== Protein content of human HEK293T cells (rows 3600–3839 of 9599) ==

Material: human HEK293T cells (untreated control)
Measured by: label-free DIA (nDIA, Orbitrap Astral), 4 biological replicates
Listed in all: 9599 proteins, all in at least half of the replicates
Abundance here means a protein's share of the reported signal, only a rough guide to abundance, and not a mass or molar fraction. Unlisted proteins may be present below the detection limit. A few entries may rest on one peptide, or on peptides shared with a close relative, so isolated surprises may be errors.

MAP3K20	33 ppm
CTDP1	33 ppm
RPS6KB1	33 ppm
HEXIM1	33 ppm
GK	33 ppm
RNF185	33 ppm
PTBP3	33 ppm
SHC1	33 ppm
FMNL2	33 ppm
COQ6	33 ppm
NCEH1	33 ppm
SASS6	33 ppm
SETD7	33 ppm
PPP6R1	33 ppm
GON7	32 ppm
CIAO1	32 ppm
PRRC2B	32 ppm
DDX31	32 ppm
MRPL55	32 ppm
ANK2	32 ppm
MACROD1	32 ppm
ISCA1	32 ppm
MTX1	32 ppm
ERGIC2	32 ppm
C2orf49	32 ppm
SYNE2	32 ppm
BNIP3L	32 ppm
MEAF6	32 ppm
KHDRBS3	32 ppm
STXBP1	32 ppm
CHMP2B	32 ppm
PIK3C3	32 ppm
AUP1	32 ppm
ZNF346	32 ppm
TAB1	32 ppm
DCUN1D4	32 ppm
LMF2	32 ppm
STRN4	32 ppm
HELZ	32 ppm
WDR48	32 ppm
TOM1	32 ppm
ATP6V1D	32 ppm
GRPEL2	32 ppm
NGDN	32 ppm
INTS5	32 ppm
NSUN4	32 ppm
WWP1	32 ppm
ERCC2	32 ppm
MT-ATP8	32 ppm
NCAPG2	32 ppm
CAMK1	32 ppm
MPHOSPH8	32 ppm
GNL3L	32 ppm
LLGL1	32 ppm
PDK1	32 ppm
RBPJ	32 ppm
VWA8	32 ppm
MCAT	32 ppm
PIK3C2A	32 ppm
ORC2	32 ppm
PALM2AKAP2	32 ppm
TLN2	32 ppm
SLC38A2	32 ppm
VPS72	32 ppm
TMEM165	32 ppm
RIPK1	32 ppm
KIF13B	32 ppm
APTX	32 ppm
CCDC137	32 ppm
CENPV	32 ppm
TTK	32 ppm
MAPKAPK3	32 ppm
KRT1	32 ppm
ARHGAP8	32 ppm
VIPAS39	32 ppm
HAUS5	32 ppm
SIRT1	32 ppm
SREK1	32 ppm
ZC3H7B	32 ppm
PANK4	32 ppm
IFIT2	32 ppm
CRNKL1	32 ppm
PPIP5K2	32 ppm
MED18	32 ppm
DESI1	32 ppm
TTI1	32 ppm
CHAF1A	32 ppm
ANAPC1	32 ppm
ATAD2B	32 ppm
GSN	32 ppm
RBM19	32 ppm
TARBP2	32 ppm
MAZ	32 ppm
PML	31 ppm
VMP1	31 ppm
PTPN23	31 ppm
TMEM30A	31 ppm
UBAP2	31 ppm
PHF14	31 ppm
AMPH	31 ppm
DHRS7B	31 ppm
GOSR2	31 ppm
DZIP1	31 ppm
SLC7A2	31 ppm
TGS1	31 ppm
INF2	31 ppm
BLOC1S1	31 ppm
EIF1AD	31 ppm
TUBGCP4	31 ppm
CNOT6	31 ppm
PRKCD	31 ppm
ZNF22	31 ppm
MID1	31 ppm
LACTB	31 ppm
NUDT16L1	31 ppm
HSF1	31 ppm
FSD1	31 ppm
SMARCD1	31 ppm
COL6A2	31 ppm
ADA	31 ppm
HIF1AN	31 ppm
C11orf54	31 ppm
MLF2	31 ppm
PRCC	31 ppm
SDE2	31 ppm
TBC1D24	31 ppm
PTDSS1	31 ppm
PPFIA1	31 ppm
ANKLE2	31 ppm
SRXN1	31 ppm
GABPA	31 ppm
TBC1D10B	31 ppm
GOLGB1	31 ppm
AGAP3	31 ppm
ASCC1	31 ppm
NFKB2	31 ppm
KRT81	31 ppm
VPS35L	31 ppm
CEP131	31 ppm
UNK	31 ppm
PPP1R18	31 ppm
PTCD1	31 ppm
CDKN2AIP	31 ppm
NFATC2IP	31 ppm
EXOC5	31 ppm
PCYOX1L	31 ppm
KEAP1	31 ppm
TEX264	31 ppm
MAEA	31 ppm
EFL1	31 ppm
CDK8	31 ppm
RXRB	31 ppm
POU2F1	31 ppm
SRA1	31 ppm
NUB1	31 ppm
RAD18	31 ppm
XPNPEP3	31 ppm
SMAP2	31 ppm
COG7	31 ppm
ATXN3	31 ppm
MFN1	31 ppm
SOS1	31 ppm
TBC1D1	31 ppm
MRFAP1	30 ppm
RAB22A	30 ppm
UBE4B	30 ppm
SETD3	30 ppm
NUDCD3	30 ppm
PBXIP1	30 ppm
CRIP2	30 ppm
GCFC2	30 ppm
ZC3HC1	30 ppm
CBL	30 ppm
ITPK1	30 ppm
STAM2	30 ppm
DHX33	30 ppm
VPS33A	30 ppm
PGM2L1	30 ppm
CWC27	30 ppm
RNASEH2C	30 ppm
ATP5MJ	30 ppm
PDCD2L	30 ppm
LGALS3	30 ppm
AS3MT	30 ppm
EXOC6B	30 ppm
GOLIM4	30 ppm
KDELR2	30 ppm
PALD1	30 ppm
GLRX	30 ppm
FTSJ1	30 ppm
CPM	30 ppm
INTS12	30 ppm
APOOL	30 ppm
XPO4	30 ppm
COG4	30 ppm
NAA35	30 ppm
SRGAP2	30 ppm
GTF2H2	30 ppm
TGM2	30 ppm
PDIA5	30 ppm
GALNT7	30 ppm
BRD1	30 ppm
ZNF687	30 ppm
TAF2	30 ppm
IRAK4	30 ppm
MICALL1	30 ppm
ABHD12B	30 ppm
UCKL1	30 ppm
CCNB2	30 ppm
PDE6D	30 ppm
LIX1L	30 ppm
SCLY	30 ppm
ADAM9	30 ppm
AKR1C1	30 ppm
QRSL1	30 ppm
PHF2	30 ppm
SGSH	30 ppm
EXOC1	30 ppm
XPC	30 ppm
GGPS1	30 ppm
PON2	30 ppm
SH3GL2	30 ppm
SUGP1	30 ppm
SYNJ1	30 ppm
ARID2	30 ppm
VPS36	30 ppm
HOOK1	30 ppm
LDLR	30 ppm
TMT1B	30 ppm
EI24	30 ppm
ATP5F1E/ATP5F1EP2	29 ppm
OSBPL10	29 ppm
COMMD3	29 ppm
NDUFS6	29 ppm
TRIM26	29 ppm
PHACTR4	29 ppm
FAM168A	29 ppm
MED12	29 ppm
IDH3G	29 ppm
SQOR	29 ppm